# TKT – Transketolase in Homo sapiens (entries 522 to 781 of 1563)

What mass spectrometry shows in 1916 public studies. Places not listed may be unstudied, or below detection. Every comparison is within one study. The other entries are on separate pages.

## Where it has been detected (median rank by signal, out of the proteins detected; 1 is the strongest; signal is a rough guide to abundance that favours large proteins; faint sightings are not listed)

• SK-N-SH cells (Homo sapiens with Japanese encephalitis virus): #98 of 3200 (1 study)
• vertebral bone marrow: #48 of 760 (1 study)
• HEK293T cells: #120 of 4700 (50 studies, middle half 76 to 190)
• LS174T cells: #120 of 4700 (2 studies, 94 to 150)
• MDA-MB-231 cells: #110 of 4100 (40 studies, middle half 65 to 140)
• dentate gyrus: #120 of 4900 (1 study)
• kidney stone: #35 of 400 (1 study)
• MOLT-4 cells: #130 of 5600 (2 studies, 100 to 160)
• HEK293 Flp-In cells: #160 of 8400 (1 study)
• cerebral cortex: #120 of 4600 (6 studies, 72 to 200)
• BT-474 cells: #130 of 5800 (4 studies, 99 to 220)
• metastatic pancreatic ductal adenocarcinoma tumor: #150 of 7000 (1 study)
• LPS141 cells: #160 of 8200 (1 study)
• MKN45 cells: #87 of 2400 (1 study)
• adrenal medulla: #87 of 2400 (1 study)
• neurons: #130 of 5800 (1 study)
• NLF cells: #110 of 3600 (1 study)
• HepG2 cells: #140 of 5800 (21 studies, middle half 66 to 170)
• HPDE cells: #90 of 2500 (1 study)
• lung airway cells: #69 of 1500 (1 study)
• H1299 cells: #150 of 7300 (3 studies, 140 to 200)
• WI-38 cells: #90 of 2500 (1 study)
• IMR-90 cells: #160 of 7500 (1 study)
• A2780 cells: #140 of 6100 (4 studies, 97 to 330)
• Tig120 fibroblasts: #110 of 3500 (1 study)
• Purkinje cells: #100 of 3400 (1 study)
• head and neck squamous cell carcinoma tumor: #170 of 9200 (1 study)
• iPSC-derived cortical neurons: #130 of 5500 (2 studies, 110 to 160)
• macrophages: #110 of 3600 (2 studies, 64 to 150)
• testis: #110 of 3900 (2 studies, 44 to 180)
• LNCaP cells: #130 of 5000 (8 studies, middle half 86 to 160)
• skin tumor: #110 of 3500 (2 studies, 82 to 140)
• lymphoblastoid cells: #110 of 3600 (2 studies)
• 293T cells: #140 of 5400 (2 studies, 120 to 150)
• 3D intestinal model (Homo sapiens with Entamoeba histolytica): #65 of 1200 (1 study)
• HEL cells: #140 of 5500 (1 study)
• HPNE cells: #96 of 2600 (2 studies, 67 to 120)
• uterine fluid: #92 of 2400 (1 study)
• RT-112 cells: #96 of 2600 (2 studies, 47 to 140)
• iPSC-derived neural stem cells (Homo sapiens with Dengue virus): #73 of 1500 (1 study)
• CCRF-CEM cells: #110 of 3600 (1 study)
• DKFZ-BT40 cells: #140 of 5600 (1 study)
• skeletal muscle myotubes: #110 of 3400 (2 studies, 42 to 180)
• colorectal adenoma: #140 of 5200 (2 studies, 130 to 140)
• lymph node: #85 of 2000 (1 study)
• HaCaT cells: #91 of 2300 (10 studies, middle half 55 to 98)
• NB1 cells: #170 of 8300 (2 studies, 120 to 230)
• myoblasts (Homo sapiens with Zika virus): #110 of 3300 (1 study)
• RCC4 cells: #150 of 6300 (1 study)
• 22Rv1 cells: #140 of 5100 (9 studies, middle half 65 to 160)
• colon mucosa: #120 of 3700 (4 studies, 100 to 160)
• myoblasts: #99 of 2700 (2 studies, 88 to 110)
• transplanted colon organoids: #130 of 4700 (1 study)
• stem cell-derived cerebral organoids: #140 of 5600 (1 study)
• colon submucosa/wall: #110 of 3000 (1 study)
• fibroblasts: #150 of 5700 (6 studies, 82 to 340)
• endometrial stromal cells: #69 of 1300 (1 study)
• HMEC-1 cells: #110 of 3300 (1 study)
• HT-29 cells: #160 of 7100 (6 studies, 78 to 320)
• cerebral thrombus: #45 of 530 (1 study)
• pancreatic tumor epithelium: #110 of 3200 (1 study)
• meningioma: #64 of 1100 (3 studies, 37 to 100)
• iris: #100 of 2800 (1 study)
• UM-UC-3 cells: #130 of 4100 (2 studies, 120 to 140)
• hematopoietic stem cells: #120 of 3500 (1 study)
• NBL-S cells: #120 of 3900 (1 study)
• U2OS cells: #140 of 4800 (20 studies, middle half 92 to 300)
• thrombus: #83 of 1800 (2 studies, 47 to 120)
• Mast97 cells: #180 of 8700 (1 study)
• naive pluripotent stem cells: #130 of 4300 (1 study)
• lentoid bodies: #190 of 8700 (1 study)
• dermal interstitial fluid: #72 of 1300 (1 study)
• DLD-1 cells: #120 of 3800 (9 studies, middle half 94 to 170)
• B cells: #110 of 2900 (3 studies, 44 to 320)
• tumor-associated macrophages: #140 of 4700 (2 studies, 110 to 170)
• tumor interstitial fluid: #76 of 1400 (2 studies, 42 to 110)
• HEK293 cells: #150 of 5300 (54 studies, middle half 100 to 200)
• foreskin fibroblasts: #110 of 3000 (3 studies, 56 to 280)
• Expi293F cells: #120 of 3400 (1 study)
• Ewing sarcoma xenograft tumors (Homo sapiens with Mus musculus): #150 of 5600 (1 study)
• distal colon: #82 of 1600 (1 study)
• skin organoid epidermis: #180 of 7100 (1 study)
• hepatic stellate cells: #170 of 6400 (1 study)
• CaOV3 cells: #150 of 5000 (1 study)
• neural stem cells: #190 of 8400 (2 studies, 180 to 200)
• T cells: #130 of 3700 (7 studies, 40 to 200)
• MSTO-211H spheroids: #40 of 360 (1 study)
• proximal colon: #83 of 1600 (1 study)
• gingival fibroblasts (Homo sapiens with Human alphaherpesvirus 1): #150 of 5200 (1 study)
• granulosa cells: #130 of 4000 (4 studies, 84 to 200)
• LX-2 cells: #180 of 7300 (2 studies, 140 to 220)
• WaGa cells (Homo sapiens with Merkel cell polyomavirus): #140 of 4200 (1 study)
• double-positive cells: #160 of 5800 (1 study)
• Flp-In 293 cells: #190 of 7700 (1 study)
• skin dermal-epidermal junction: #65 of 920 (1 study)
• nasal secretions: #80 of 1400 (1 study)
• OVCAR-3 cells: #180 of 7300 (3 studies, 100 to 320)
• aortic smooth muscle cells: #160 of 5300 (1 study)
• HEK293T cells (Homo sapiens with Human immunodeficiency virus 2): #62 of 820 (1 study)
• middle temporal gyrus: #120 of 3200 (1 study)
• OCI-Ly1 cells: #190 of 7900 (1 study)
• substantia nigra: #120 of 3200 (4 studies, 50 to 220)
• MKL-1 cells (Homo sapiens with Merkel cell polyomavirus): #140 of 3900 (1 study)
• adrenal gland: #170 of 6300 (3 studies, 45 to 190)
• endothelial colony forming cells: #200 of 8300 (1 study)
• H1975 cells: #120 of 3000 (1 study)
• pancreatic stroma: #99 of 2000 (1 study)
• SW620 cells: #160 of 5000 (6 studies, 92 to 200)
• frontal cortex: #130 of 3500 (6 studies, 100 to 340)
• iPSC-derived neural stem cells: #86 of 1500 (1 study)
• MDA-MB-436 cells: #90 of 1600 (1 study)
• TEX cells: #180 of 6800 (1 study)
• AGS cells: #160 of 5300 (3 studies, 150 to 200)
• CD4+ T cells: #120 of 2700 (5 studies, 54 to 1000)
• Ramos cells: #150 of 4500 (5 studies, 63 to 240)
• NIH:OVCAR-3 cells: #160 of 4900 (1 study)
• RD cells (Homo sapiens with Enterovirus A71): #110 of 2600 (1 study)
• chronic lymphocytic leukemia cells: #140 of 3800 (3 studies, 81 to 240)
• colon: #130 of 3500 (10 studies, middle half 95 to 230)
• osteosarcoma cells: #190 of 7100 (1 study)
• bone marrow stromal cells: #120 of 2800 (2 studies, 71 to 170)
• cytotrophoblast progenitor cells: #120 of 2900 (1 study)
• cortical neurons: #100 of 2200 (1 study)
• pluripotent stem cells: #170 of 5600 (1 study)
• EA.hy926 cells: #200 of 7900 (2 studies, 100 to 300)
• pleura: #170 of 5500 (1 study)
• Huh7 cells (Homo sapiens with Severe acute respiratory syndrome coronavirus 2): #180 of 5900 (2 studies, 75 to 280)
• CD8+ CAR-T cells: #180 of 6400 (1 study)
• wound fluid: #63 of 750 (1 study)
• SH-SY5Y cells: #190 of 7100 (16 studies, middle half 140 to 240)
• SK-N-BE(2) cells (Homo sapiens with Human alphaherpesvirus 3): #170 of 5600 (1 study)
• high-grade glioma: #140 of 3500 (2 studies, 130 to 140)
• urinary bladder: #91 of 1600 (1 study)
• ventricular zone: #120 of 2600 (1 study)
• K562 cells: #180 of 5900 (24 studies, middle half 140 to 210)
• brain: #150 of 4300 (6 studies, 27 to 320)
• iPSC-derived neural stem cells (Homo sapiens with Zika virus): #90 of 1500 (1 study)
• LNCaP AI cells: #190 of 6700 (1 study)
• sensorimotor cortex: #130 of 3200 (1 study)
• olfactory neuroepithelial cells: #130 of 2900 (1 study)
• HFF cells infected with parasites (Toxoplasma gondii with Homo sapiens): #150 of 4000 (1 study)
• cartilage: #59 of 620 (1 study)
• 1BR3-hTERT cells: #200 of 7400 (1 study)
• osteoblasts: #200 of 7100 (1 study)
• PANC-1 and stellate cell co-culture: #110 of 2200 (1 study)
• 143B cells: #160 of 4500 (1 study)
• lung alveoli: #99 of 1700 (1 study)
• PL45 cells: #120 of 2500 (1 study)
• bone marrow mesenchymal progenitor cells: #140 of 3500 (1 study)
• HSMM-C3 cells: #160 of 4100 (1 study)
• LOUCY cells: #150 of 3600 (1 study)
• breast: #120 of 2300 (6 studies, 43 to 200)
• telencephalic organoids: #190 of 5900 (1 study)
• THP-1 cells (Homo sapiens with Mycobacterium marinum): #140 of 3100 (1 study)
• KURAMOCHI cells: #180 of 5100 (1 study)
• white matter: #110 of 2000 (6 studies, 74 to 250)
• esophagus: #130 of 2800 (6 studies, 75 to 170)
• PeTa cells: #150 of 3700 (1 study)
• UT-7 cells: #190 of 5900 (1 study)
• oral squamous cell carcinoma tissue: #100 of 1700 (1 study)
• ERα-CALUX cells: #170 of 4700 (1 study)
• Burkitt lymphoma tumor: #180 of 4900 (1 study)
• THP-1 macrophages: #140 of 3200 (11 studies, middle half 66 to 190)
• liver metastasis: #210 of 7000 (1 study)
• kidney tubules: #180 of 5000 (1 study)
• SW480 and SW620 cells: #150 of 3700 (1 study)
• HD-MB03 cells: #170 of 4300 (2 studies, 130 to 200)
• induced regulatory T cells: #150 of 3500 (1 study)
• HFE145 cells: #120 of 2400 (1 study)
• stem cell-derived cardiomyocyte aggregates: #160 of 4000 (1 study)
• Hep3B2.1-7 cells: #210 of 6600 (1 study)
• Huh7 cells: #210 of 6500 (14 studies, middle half 160 to 270)
• diffuse intrinsic pontine glioma cells: #130 of 2600 (1 study)
• alveoli: #98 of 1400 (1 study)
• cerebellar cortex: #88 of 1100 (2 studies, 54 to 120)
• esophageal epithelium: #130 of 2500 (1 study)
• triple-negative breast cancer cells: #130 of 2300 (1 study)
• kidney tubulointerstitium: #220 of 6800 (1 study)
• sputum: #83 of 960 (5 studies, 18 to 230)
• iPSC-derived endothelial cells: #220 of 6700 (1 study)
• liver spheroids: #170 of 3700 (2 studies, 75 to 260)
• MO3.13 cells: #120 of 2000 (3 studies, 83 to 190)
• Huh7 cells (Homo sapiens with MERS coronavirus): #230 of 6900 (1 study)
• amygdala: #110 of 1700 (1 study)
• paraganglioma: #160 of 3500 (1 study)
• RD cells: #250 of 7700 (2 studies, 180 to 310)
• KM12 cells: #210 of 5500 (2 studies, 60 to 360)
• olfactory mucosa: #160 of 3300 (1 study)
• ileum: #170 of 3500 (1 study)
• induced hepatocytes: #220 of 5900 (1 study)
• bronchoalveolar lavage fluid: #120 of 1800 (5 studies, 86 to 140)
• terminal ileum: #110 of 1500 (1 study)
• COR-L24 cells: #270 of 8500 (1 study)
• cervix: #62 of 460 (1 study)
• HK-2 cells: #200 of 4600 (2 studies, 94 to 300)
• RC-K8 cells: #260 of 7800 (1 study)
• prostate: #150 of 2500 (5 studies, 140 to 200)
• placenta barrier model: #250 of 7000 (1 study)
• mesenchymal stem cells: #200 of 4800 (4 studies, 130 to 1700)
• SGBS preadipocytes: #150 of 2600 (1 study)
• CHP-212 cells: #130 of 1900 (1 study)
• jejunal enteroids: #240 of 6700 (1 study)
• menstrual blood-derived mesenchymal stem cells: #110 of 1300 (1 study)
• ES-2 cells: #210 of 4800 (1 study)
• thoracic aorta: #250 of 6800 (1 study)
• skin mast cells: #160 of 2900 (1 study)
• epidermis: #130 of 1900 (5 studies, 61 to 300)
• SF188 cells: #160 of 2800 (1 study)
• HMy2.C1R cells: #270 of 7700 (1 study)
• H1688 cells: #140 of 2200 (1 study)
• activated CD4+ T cells: #180 of 3400 (1 study)
• BE(2)-C cells: #230 of 5400 (2 studies, 200 to 260)
• adipose tissue mast cells: #170 of 3000 (1 study)
• craniopharyngioma: #190 of 3600 (1 study)
• ocular surface: #120 of 1600 (1 study)
• gingival epithelial cells: #110 of 1100 (1 study)
• SK-N-BE(2)-C cells: #220 of 4700 (1 study)
• mammary gland: #97 of 950 (1 study)
• bronchoalveolar lavage fluid (Homo sapiens with Severe acute respiratory syndrome coronavirus 2): #85 of 720 (1 study)
• breast lobules: #95 of 900 (1 study)
• NCI-H23 cells: #240 of 5400 (2 studies, 230 to 240)
• kidney organoids: #200 of 3800 (2 studies, 100 to 300)
• OVSAHO cells: #230 of 5000 (1 study)
• infrarenal aorta: #160 of 2300 (1 study)
• sural nerve: #99 of 920 (1 study)
• neuroblastoma cells: #130 of 1600 (3 studies, 120 to 220)
• mitral valve: #180 of 3000 (1 study)
• CuFi-5 cells: #200 of 3700 (1 study)
• HEK293T cells (Homo sapiens with Severe acute respiratory syndrome coronavirus 2): #240 of 5200 (1 study)
• iPSC-derived midbrain dopaminergic neurons: #280 of 6800 (2 studies, 130 to 420)
• saliva: #77 of 520 (15 studies, middle half 63 to 85)
• tonsil: #200 of 3600 (2 studies, 81 to 320)
• pancreatic ductal adenocarcinoma xenograft (Homo sapiens with Mus musculus): #180 of 2800 (1 study)
• kidney: #180 of 2700 (10 studies, middle half 140 to 240)
• myospheres: #170 of 2500 (1 study)
• LN-18 cells: #160 of 2300 (1 study)
• gingiva: #130 of 1400 (1 study)
• saliva (microbial community with Homo sapiens): #120 of 1200 (2 studies, 110 to 140)
• drain fluid: #130 of 1500 (1 study)
• carotid atherosclerotic plaque: #190 of 3000 (2 studies, 120 to 260)
• Ewing sarcoma cells: #300 of 7300 (1 study)
• placenta: #140 of 1600 (3 studies, 85 to 140)
• NUGC-4 cells: #170 of 2300 (1 study)
• sonicate fluid: #150 of 1900 (2 studies, 150 to 160)
• D283 Med cells: #340 of 9600 (1 study)
• endometrial organoids: #110 of 1100 (1 study)
• rectal cancer: #220 of 4000 (1 study)
• pancreatic tumor stroma: #150 of 1900 (1 study)
• meninges: #190 of 2800 (2 studies, 120 to 250)
• lymphoma cell lines: #340 of 9100 (1 study)
• cerebellar white matter: #110 of 890 (1 study)
• colon goblet cells: #290 of 6800 (1 study)
• striatum: #100 of 840 (1 study)
• skin: #150 of 1800 (17 studies, middle half 120 to 180)
• bone marrow mesenchymal stromal cells: #260 of 4800 (2 studies, 190 to 320)
• stratum corneum: #220 of 3500 (1 study)
• proximal tubular epithelial cells: #300 of 6400 (1 study)
• subplate: #110 of 830 (1 study)
• carotid artery: #130 of 1200 (2 studies)
• peritoneum: #67 of 320 (1 study)